Title: Phosphatidylinositol species in mouse NIH-3T3 fibroblasts after 24 hours of staurosporine versus vehicle

Mouse NIH-3T3 fibroblasts were treated for 24 hours with 0.3 µM staurosporine, a broad-spectrum protein kinase inhibitor widely used to induce apoptosis, or with DMSO vehicle. Detached cells were discarded before harvest, enriching viable and early apoptotic cells, and phosphatidylinositol (PI) molecular species were measured by targeted LC-MS/MS.

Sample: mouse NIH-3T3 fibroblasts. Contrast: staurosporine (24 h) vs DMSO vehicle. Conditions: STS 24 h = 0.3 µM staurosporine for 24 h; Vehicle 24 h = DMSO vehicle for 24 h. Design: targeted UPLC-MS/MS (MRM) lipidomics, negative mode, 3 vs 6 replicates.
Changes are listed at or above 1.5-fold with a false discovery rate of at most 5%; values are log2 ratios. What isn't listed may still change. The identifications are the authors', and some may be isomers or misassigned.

Of 12 compounds compared, none was higher and 3 lower in “STS 24 h” than in “Vehicle 24 h”.

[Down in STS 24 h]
metabolite	log2 ratio	replicates agreeing
PI 16:1_18:1	-1.4	3/3
PI 18:1_18:1	-1.1	3/3
PI 18:1_20:3	-1.0	3/3

All three species that decline (PI 16:1_18:1, PI 18:1_18:1 and PI 18:1_20:3) contain an oleoyl chain, the product of stearoyl-CoA desaturase 1. The values are shares of total PI, not absolute amounts. Serum withdrawal for 24 hours produces a very similar pattern.